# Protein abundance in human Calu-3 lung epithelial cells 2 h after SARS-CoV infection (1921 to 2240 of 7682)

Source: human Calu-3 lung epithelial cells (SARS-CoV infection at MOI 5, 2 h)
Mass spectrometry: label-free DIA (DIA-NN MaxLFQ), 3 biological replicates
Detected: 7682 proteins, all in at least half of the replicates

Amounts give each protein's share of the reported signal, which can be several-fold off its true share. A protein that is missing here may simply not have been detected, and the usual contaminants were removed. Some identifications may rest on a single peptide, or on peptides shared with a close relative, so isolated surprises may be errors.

RHOB (Rho-related GTP-binding protein RhoB): 73 ppm; SOAT1 (Sterol O-acyltransferase 1): 73 ppm; COX6B1 (Cytochrome c oxidase subunit 6B1): 73 ppm; SHPK (Sedoheptulokinase): 73 ppm; MCFD2 (Multiple coagulation factor deficiency protein 2): 73 ppm; SEL1L (Protein sel-1 homolog 1): 73 ppm; RAB11A (Ras-related protein Rab-11A): 73 ppm; NUP205 (Nuclear pore complex protein Nup205): 73 ppm; MPC2 (Mitochondrial pyruvate carrier 2): 73 ppm; CCDC57 (Coiled-coil domain-containing protein 57): 73 ppm, found in 2 of 3; PRPF3 (U4/U6 small nuclear ribonucleoprotein Prp3): 72 ppm; SEC63 (Translocation protein SEC63 homolog): 72 ppm; EHD2 (EH domain-containing protein 2): 72 ppm; GMPPA (Mannose-1-phosphate guanylyltransferase regulatory subunit alpha): 72 ppm.
HLA-DQB1 (HLA class II histocompatibility antigen, DQ beta 1 chain): 72 ppm; NTPCR (Cancer-related nucleoside-triphosphatase): 72 ppm; PREB (Guanine nucleotide-exchange factor SEC12): 72 ppm; EVPL (Envoplakin): 72 ppm; MAGED2 (Melanoma-associated antigen D2): 72 ppm; TIMM50 (Mitochondrial import inner membrane translocase subunit TIM50): 72 ppm; TBCD (Tubulin-specific chaperone D): 72 ppm; PECR (Peroxisomal trans-2-enoyl-CoA reductase): 72 ppm; COPS3 (COP9 signalosome complex subunit 3): 72 ppm; RNF213 (E3 ubiquitin-protein ligase RNF213): 72 ppm; MYBBP1A (Myb-binding protein 1A): 72 ppm; TRIM3 (Tripartite motif-containing protein 3): 72 ppm, found in 2 of 3; INPP4B (Inositol polyphosphate 4-phosphatase type II): 72 ppm; RANBP2 (E3 SUMO-protein ligase RanBP2): 72 ppm.
HEBP2 (Heme-binding protein 2): 72 ppm; DDR1 (Epithelial discoidin domain-containing receptor 1): 71 ppm; CHMP5 (Charged multivesicular body protein 5): 71 ppm; SPCS1 (Signal peptidase complex subunit 1): 71 ppm; NCKAP1 (Nck-associated protein 1): 71 ppm; PIGS (GPI-anchor transamidase component PIGS): 71 ppm; TBL1XR1 (F-box-like/WD repeat-containing protein TBL1XR1): 71 ppm; VPS28 (Vacuolar protein sorting-associated protein 28 homolog): 71 ppm; MRPL22 (Large ribosomal subunit protein uL22m): 71 ppm; FA2H (Fatty acid 2-hydroxylase): 71 ppm; STOM (Stomatin): 71 ppm; METAP2 (Methionine aminopeptidase 2): 71 ppm; CUL4B (Cullin-4B): 71 ppm; DNM2 (Dynamin-2): 71 ppm.
MRPL18 (Large ribosomal subunit protein uL18m): 71 ppm; CPT2 (Carnitine O-palmitoyltransferase 2, mitochondrial): 71 ppm; ACOX1 (Peroxisomal acyl-coenzyme A oxidase 1): 71 ppm; OSBPL3 (Oxysterol-binding protein-related protein 3): 71 ppm; FNBP1L (Formin-binding protein 1-like): 71 ppm; NDUFB9 (NADH dehydrogenase [ubiquinone] 1 beta subcomplex subunit 9): 70 ppm; PLBD2 (Putative phospholipase B-like 2): 70 ppm; MRPL50 (Large ribosomal subunit protein mL50): 70 ppm; SRSF5 (Serine/arginine-rich splicing factor 5): 70 ppm; TKFC (Triokinase/FMN cyclase): 70 ppm; MSMO1 (Methylsterol monooxygenase 1): 70 ppm; BCKDHA (2-oxoisovalerate dehydrogenase subunit alpha, mitochondrial): 70 ppm; PAPSS1 (Bifunctional 3'-phosphoadenosine 5'-phosphosulfate synthase 1): 70 ppm; M6PR (Cation-dependent mannose-6-phosphate receptor): 70 ppm.
NUP210 (Nuclear pore membrane glycoprotein 210): 70 ppm; SMARCC2 (SWI/SNF complex subunit SMARCC2): 70 ppm; AHR (Aryl hydrocarbon receptor): 70 ppm; NCBP2 (Nuclear cap-binding protein subunit 2): 70 ppm; SMURF1 (E3 ubiquitin-protein ligase SMURF1): 70 ppm; MAP1B (Microtubule-associated protein 1B): 70 ppm; NUDCD3 (NudC domain-containing protein 3): 70 ppm; PIN1 (Peptidyl-prolyl cis-trans isomerase NIMA-interacting 1): 70 ppm; LAMTOR5 (Ragulator complex protein LAMTOR5): 70 ppm; NAPG (Gamma-soluble NSF attachment protein): 70 ppm; SOX9 (Transcription factor SOX-9): 70 ppm; NOP16 (Nucleolar protein 16): 70 ppm; MID1 (E3 ubiquitin-protein ligase Midline-1): 69 ppm; MED15 (Mediator of RNA polymerase II transcription subunit 15): 69 ppm.
LYZ (Lysozyme C): 69 ppm; NDUFA11 (NADH dehydrogenase [ubiquinone] 1 alpha subcomplex subunit 11): 69 ppm; PTGR1 (Prostaglandin reductase 1): 69 ppm; NDUFA2 (NADH dehydrogenase [ubiquinone] 1 alpha subcomplex subunit 2): 69 ppm; NUDT16 (U8 snoRNA-decapping enzyme): 69 ppm; SAMD9 (Sterile alpha motif domain-containing protein 9): 69 ppm; IRF2BP2 (Interferon regulatory factor 2-binding protein 2): 69 ppm; HSD17B8 ((3R)-3-hydroxyacyl-CoA dehydrogenase): 69 ppm; FAM98B (Protein FAM98B): 69 ppm; TAP2 (Antigen peptide transporter 2): 69 ppm; ZNF638 (Zinc finger protein 638): 69 ppm; GOLGB1 (Golgin subfamily B member 1): 69 ppm; RBM10 (RNA-binding protein 10): 69 ppm; GRWD1 (Glutamate-rich WD repeat-containing protein 1): 69 ppm.
SARS2 (Serine--tRNA ligase, mitochondrial): 69 ppm; HMGN5 (High mobility group nucleosome-binding domain-containing protein 5): 69 ppm; TNPO3 (Transportin-3): 69 ppm; RPA2 (Replication protein A 32 kDa subunit): 69 ppm; ESYT2 (Extended synaptotagmin-2): 69 ppm; CERT1 (Ceramide transfer protein): 69 ppm; SMC2 (Structural maintenance of chromosomes protein 2): 68 ppm; MRPS18B (Small ribosomal subunit protein mS40): 68 ppm; NPTN (Neuroplastin): 68 ppm; ZC3H18 (Zinc finger CCCH domain-containing protein 18): 68 ppm; UBR4 (E3 ubiquitin-protein ligase UBR4): 68 ppm; ILKAP (Integrin-linked kinase-associated serine/threonine phosphatase 2C): 68 ppm; SLC25A4 (ADP/ATP translocase 1): 68 ppm; TM9SF2 (Transmembrane 9 superfamily member 2): 68 ppm.
MRPL2 (Large ribosomal subunit protein uL2m): 68 ppm; ERI3 (ERI1 exoribonuclease 3): 68 ppm; HES2 (Transcription factor HES-2): 68 ppm; C11orf98 (Uncharacterized protein C11orf98): 68 ppm; UBA6 (Ubiquitin-like modifier-activating enzyme 6): 68 ppm; NDUFV3 (NADH dehydrogenase [ubiquinone] flavoprotein 3, mitochondrial): 68 ppm; SCRIB (Protein scribble homolog): 68 ppm; PSMD5 (26S proteasome non-ATPase regulatory subunit 5): 68 ppm; MRPS28 (Small ribosomal subunit protein bS1m): 68 ppm; OSGEP (tRNA N6-adenosine threonylcarbamoyltransferase): 68 ppm; HDGFL2 (Hepatoma-derived growth factor-related protein 2): 68 ppm; STXBP2 (Syntaxin-binding protein 2): 68 ppm; FAHD2A (Oxaloacetate tautomerase FAHD2A, mitochondrial): 68 ppm; PPM1B (Protein phosphatase 1B): 68 ppm.
EPDR1 (Mammalian ependymin-related protein 1): 67 ppm; SCFD1 (Sec1 family domain-containing protein 1): 67 ppm; ARMC6 (Armadillo repeat-containing protein 6): 67 ppm; QTRT1 (Queuine tRNA-ribosyltransferase catalytic subunit 1): 67 ppm; MRPS5 (Small ribosomal subunit protein uS5m): 67 ppm; DIABLO (Diablo IAP-binding mitochondrial protein): 67 ppm; KDM1A (Lysine-specific histone demethylase 1A): 67 ppm; SCO1 (Protein SCO1 homolog, mitochondrial): 67 ppm; N (Nucleoprotein) from Severe acute respiratory syndrome coronavirus 2: 67 ppm; LRBA (Lipopolysaccharide-responsive and beige-like anchor protein): 67 ppm; FIS1 (Mitochondrial fission 1 protein): 67 ppm; GPKOW (G-patch domain and KOW motifs-containing protein): 67 ppm; MRPS24 (Small ribosomal subunit protein uS3m): 67 ppm; NAA50 (N-alpha-acetyltransferase 50): 67 ppm.
PAF1 (RNA polymerase II-associated factor 1 homolog): 67 ppm; TENM2 (Teneurin-2): 67 ppm; GADD45GIP1 (Large ribosomal subunit protein mL64): 67 ppm; DNAJC3 (DnaJ homolog subfamily C member 3): 67 ppm; RNASET2 (Ribonuclease T2): 67 ppm; POLR1A (DNA-directed RNA polymerase I subunit RPA1): 67 ppm; NDUFB3 (NADH dehydrogenase [ubiquinone] 1 beta subcomplex subunit 3): 66 ppm; SEPTIN11 (Septin-11): 66 ppm; IKBIP (Inhibitor of nuclear factor kappa-B kinase-interacting protein): 66 ppm; NDUFA3 (NADH dehydrogenase [ubiquinone] 1 alpha subcomplex subunit 3): 66 ppm; XPO7 (Exportin-7): 66 ppm; CD2BP2 (CD2 antigen cytoplasmic tail-binding protein 2): 66 ppm; APIP (Methylthioribulose-1-phosphate dehydratase): 66 ppm; ENAH (Protein enabled homolog): 66 ppm.
TAX1BP3 (Tax1-binding protein 3): 66 ppm; PPIG (Peptidyl-prolyl cis-trans isomerase G): 66 ppm; CNOT2 (CCR4-NOT transcription complex subunit 2): 66 ppm; TRIP11 (Thyroid receptor-interacting protein 11): 66 ppm; NDUFAF3 (NADH dehydrogenase [ubiquinone] 1 alpha subcomplex assembly factor 3): 66 ppm; RBMXL1 (RNA binding motif protein, X-linked-like-1): 66 ppm; CMTR1 (Cap-specific mRNA (nucleoside-2'-O-)-methyltransferase 1): 66 ppm; PFDN4 (Prefoldin subunit 4): 66 ppm; ARGLU1 (Arginine and glutamate-rich protein 1): 66 ppm; PPP1R13L (RelA-associated inhibitor): 66 ppm; LARP4B (La-related protein 4B): 66 ppm; TATDN1 (Deoxyribonuclease TATDN1): 66 ppm; RAB8A (Ras-related protein Rab-8A): 66 ppm; AGA (N(4)-(beta-N-acetylglucosaminyl)-L-asparaginase): 66 ppm.
SHOC1 (Protein shortage in chiasmata 1 ortholog): 66 ppm; SEC23B (Protein transport protein Sec23B): 66 ppm; HEATR3 (HEAT repeat-containing protein 3): 66 ppm; CSNK2A2 (Casein kinase II subunit alpha'): 65 ppm; RAD21 (Double-strand-break repair protein rad21 homolog): 65 ppm; RPIA (Ribose-5-phosphate isomerase): 65 ppm; VTA1 (Vacuolar protein sorting-associated protein VTA1 homolog): 65 ppm; BYSL (Bystin): 65 ppm; PCYT1A (Choline-phosphate cytidylyltransferase A): 65 ppm; PPIC (Peptidyl-prolyl cis-trans isomerase C): 65 ppm; HERC4 (Probable E3 ubiquitin-protein ligase HERC4): 65 ppm; HGS (Hepatocyte growth factor-regulated tyrosine kinase substrate): 65 ppm; MMUT (Methylmalonyl-CoA mutase, mitochondrial): 65 ppm; NDUFB8 (NADH dehydrogenase [ubiquinone] 1 beta subcomplex subunit 8, mitochondrial): 65 ppm.
YIPF3 (Protein YIPF3): 65 ppm; CCDC134 (Coiled-coil domain-containing protein 134): 65 ppm; TIMM44 (Mitochondrial import inner membrane translocase subunit TIM44): 65 ppm; CIB1 (Calcium and integrin-binding protein 1): 65 ppm; RPA3 (Replication protein A 14 kDa subunit): 65 ppm; NOC2L (Nucleolar complex protein 2 homolog): 65 ppm; LUZP1 (Leucine zipper protein 1): 65 ppm; MAVS (Mitochondrial antiviral-signaling protein): 65 ppm; GNL3 (Guanine nucleotide-binding protein-like 3): 64 ppm; SRP72 (Signal recognition particle subunit SRP72): 64 ppm; HSD17B11 (Estradiol 17-beta-dehydrogenase 11): 64 ppm; USP39 (Ubiquitin carboxyl-terminal hydrolase 39): 64 ppm; COPS4 (COP9 signalosome complex subunit 4): 64 ppm; LEMD3 (Inner nuclear membrane protein Man1): 64 ppm.
GALK1 (Galactokinase): 64 ppm; WDR3 (WD repeat-containing protein 3): 64 ppm; DCPS (m7GpppX diphosphatase): 64 ppm; RRP9 (U3 small nucleolar RNA-interacting protein 2): 64 ppm; NUMB (Protein numb homolog): 64 ppm; MRPS23 (Small ribosomal subunit protein mS23): 64 ppm; ARL8B (ADP-ribosylation factor-like protein 8B): 64 ppm; CDK5RAP3 (CDK5 regulatory subunit-associated protein 3): 64 ppm; MRPL4 (Large ribosomal subunit protein uL4m): 64 ppm; PKN2 (Serine/threonine-protein kinase N2): 64 ppm; CLDN3 (Claudin-3): 64 ppm; SRRM1 (Serine/arginine repetitive matrix protein 1): 64 ppm; YAP1 (Transcriptional coactivator YAP1): 64 ppm; CNOT3 (CCR4-NOT transcription complex subunit 3): 64 ppm.
FTL (Ferritin light chain): 64 ppm; TIAL1 (Nucleolysin TIAR): 64 ppm; POGLUT3 (Protein O-glucosyltransferase 3): 64 ppm; MEA1 (Male-enhanced antigen 1): 64 ppm; IFT27 (Intraflagellar transport protein 27 homolog): 64 ppm; EXOC4 (Exocyst complex component 4): 64 ppm; NOC3L (Nucleolar complex protein 3 homolog): 64 ppm; MRPL43 (Large ribosomal subunit protein mL43): 64 ppm; IREB2 (Iron-responsive element-binding protein 2): 63 ppm; WDR82 (WD repeat-containing protein 82): 63 ppm; PUDP (Pseudouridine-5'-phosphatase): 63 ppm; TBRG4 (FAST kinase domain-containing protein 4): 63 ppm; CTNNB1 (Catenin beta-1): 63 ppm; EHD4 (EH domain-containing protein 4): 63 ppm.
MRPS26 (Small ribosomal subunit protein mS26): 63 ppm; UNC45A (Protein unc-45 homolog A): 63 ppm; C6orf132 (Uncharacterized protein C6orf132): 63 ppm; NUP133 (Nuclear pore complex protein Nup133): 63 ppm; MRPS27 (Small ribosomal subunit protein mS27): 63 ppm; KIF5A (Kinesin heavy chain isoform 5A): 63 ppm; NLRP2 (NACHT, LRR and PYD domains-containing protein 2): 63 ppm; SNX1 (Sorting nexin-1): 63 ppm; OGFR (Opioid growth factor receptor): 63 ppm; GCLM (Glutamate--cysteine ligase regulatory subunit): 63 ppm; SLC30A7 (Zinc transporter 7): 63 ppm; CFTR (Cystic fibrosis transmembrane conductance regulator): 63 ppm; TRAPPC3 (Trafficking protein particle complex subunit 3): 63 ppm; DHRS7 (Dehydrogenase/reductase SDR family member 7): 63 ppm.
MGLL (Monoglyceride lipase): 63 ppm; MRPL49 (Large ribosomal subunit protein mL49): 63 ppm; MT-CO1 (Cytochrome c oxidase subunit 1): 62 ppm; ACSF2 (Medium-chain acyl-CoA ligase ACSF2, mitochondrial): 62 ppm; SRP19 (Signal recognition particle 19 kDa protein): 62 ppm; HS1BP3 (HCLS1-binding protein 3): 62 ppm; NDUFA6 (NADH dehydrogenase [ubiquinone] 1 alpha subcomplex subunit 6): 62 ppm; IGBP1 (Immunoglobulin-binding protein 1): 62 ppm; RER1 (Protein RER1): 62 ppm; TSR1 (Pre-rRNA-processing protein TSR1 homolog): 62 ppm; LITAF (Lipopolysaccharide-induced tumor necrosis factor-alpha factor): 62 ppm; SAFB (Scaffold attachment factor B1): 62 ppm; HLA-B (HLA class I histocompatibility antigen, B alpha chain): 62 ppm; RPRD1A (Regulation of nuclear pre-mRNA domain-containing protein 1A): 62 ppm.
ARL3 (ADP-ribosylation factor-like protein 3): 62 ppm; RBMS1 (RNA-binding motif, single-stranded-interacting protein 1): 62 ppm; TP53RK (EKC/KEOPS complex subunit TP53RK): 62 ppm; CPSF1 (Cleavage and polyadenylation specificity factor subunit 1): 62 ppm; TSTD1 (Thiosulfate:glutathione sulfurtransferase): 62 ppm; MTUS1 (Microtubule-associated tumor suppressor 1): 62 ppm; ARSA (Arylsulfatase A): 62 ppm; UBE2D1 (Ubiquitin-conjugating enzyme E2 D1): 62 ppm, found in 2 of 3; SYNJ2 (Synaptojanin-2): 62 ppm; GMFB (Glia maturation factor beta): 62 ppm; FAP (Prolyl endopeptidase FAP): 62 ppm; COA6 (Cytochrome c oxidase assembly factor 6 homolog): 62 ppm; HMGCL (Hydroxymethylglutaryl-CoA lyase, mitochondrial): 62 ppm; LCLAT1 (Lysocardiolipin acyltransferase 1): 61 ppm.
PRPF38B (Pre-mRNA-splicing factor 38B): 61 ppm; LYAR (Cell growth-regulating nucleolar protein): 61 ppm; CFDP1 (Craniofacial development protein 1): 61 ppm; LSS (Lanosterol synthase): 61 ppm; CLPP (ATP-dependent Clp protease proteolytic subunit, mitochondrial): 61 ppm; UROD (Uroporphyrinogen decarboxylase): 61 ppm; CCAR1 (Cell division cycle and apoptosis regulator protein 1): 61 ppm; ASS1 (Argininosuccinate synthase): 61 ppm; GIT2 (ARF GTPase-activating protein GIT2): 61 ppm; NUDT1 (Oxidized purine nucleoside triphosphate hydrolase): 61 ppm; HSF1 (Heat shock factor protein 1): 61 ppm; AKAP8 (A-kinase anchor protein 8): 61 ppm; PTPN23 (Tyrosine-protein phosphatase non-receptor type 23): 61 ppm; GALNT1 (Polypeptide N-acetylgalactosaminyltransferase 1): 61 ppm.
SREK1 (Splicing regulatory glutamine/lysine-rich protein 1): 61 ppm; ABAT (4-aminobutyrate aminotransferase, mitochondrial): 61 ppm; MSH6 (DNA mismatch repair protein Msh6): 61 ppm; MAN2A1 (Alpha-mannosidase 2): 61 ppm; RAPH1 (Ras-associated and pleckstrin homology domains-containing protein 1): 61 ppm; DRG2 (Developmentally-regulated GTP-binding protein 2): 61 ppm; LGALS9 (Galectin-9): 61 ppm; MIX23 (Protein MIX23): 60 ppm; NUP153 (Nuclear pore complex protein Nup153): 60 ppm; MYO3B (Myosin-IIIb): 60 ppm; ESF1 (ESF1 homolog): 60 ppm; CBFB (Core-binding factor subunit beta): 60 ppm; WASL (Actin nucleation-promoting factor WASL): 60 ppm; FAM107B (Protein FAM107B): 60 ppm.
BROX (BRO1 domain-containing protein BROX): 60 ppm; HS2ST1 (Heparan sulfate 2-O-sulfotransferase 1): 60 ppm; NELFE (Negative elongation factor E): 60 ppm; KCT2 (Keratinocyte-associated transmembrane protein 2): 60 ppm; CERS2 (Ceramide synthase 2): 60 ppm; DST (Dystonin): 60 ppm; WBP11 (WW domain-binding protein 11): 60 ppm; EIF2B5 (Translation initiation factor eIF2B subunit epsilon): 60 ppm; JMJD6 (Bifunctional arginine demethylase and lysyl-hydroxylase JMJD6): 60 ppm; DPP4 (Dipeptidyl peptidase 4): 60 ppm; KIFBP (KIF-binding protein): 60 ppm; CLN6 (Ceroid-lipofuscinosis neuronal protein 6): 60 ppm; GNE (Bifunctional UDP-N-acetylglucosamine 2-epimerase/N-acetylmannosamine kinase): 60 ppm; TMX2 (Thioredoxin-related transmembrane protein 2): 60 ppm.
GYS1 (Glycogen [starch] synthase, muscle): 60 ppm; YTHDF3 (YTH domain-containing family protein 3): 59 ppm; CPNE3 (Copine-3): 59 ppm; PRKCA (Protein kinase C alpha type): 59 ppm; PPP2R2A (Serine/threonine-protein phosphatase 2A 55 kDa regulatory subunit B alpha isoform): 59 ppm; RABAC1 (Prenylated Rab acceptor protein 1): 59 ppm; SUPT5H (Transcription elongation factor SPT5): 59 ppm; SVIL (Supervillin): 59 ppm; CTPS2 (CTP synthase 2): 59 ppm; PDZD11 (PDZ domain-containing protein 11): 59 ppm; ALDH5A1 (Succinate-semialdehyde dehydrogenase, mitochondrial): 59 ppm; ALG5 (Dolichyl-phosphate beta-glucosyltransferase): 59 ppm; AHCYL1 (S-adenosylhomocysteine hydrolase-like protein 1): 59 ppm; JAGN1 (Protein jagunal homolog 1): 59 ppm.
MRPL1 (Large ribosomal subunit protein uL1m): 59 ppm; RSRC2 (Arginine/serine-rich coiled-coil protein 2): 59 ppm; RELA (Transcription factor p65): 59 ppm; KDSR (3-ketodihydrosphingosine reductase): 59 ppm; WBP2NL (Postacrosomal sheath WW domain-binding protein): 59 ppm; MRPL54 (Large ribosomal subunit protein mL54): 59 ppm; NDUFB5 (NADH dehydrogenase [ubiquinone] 1 beta subcomplex subunit 5, mitochondrial): 59 ppm; CDC123 (Translation initiation factor eIF2 assembly protein): 59 ppm; AARS2 (Alanine--tRNA ligase, mitochondrial): 59 ppm; DCTN1 (Dynactin subunit 1): 59 ppm; DCP1A (mRNA-decapping enzyme 1A): 59 ppm; LZIC (Protein LZIC): 59 ppm.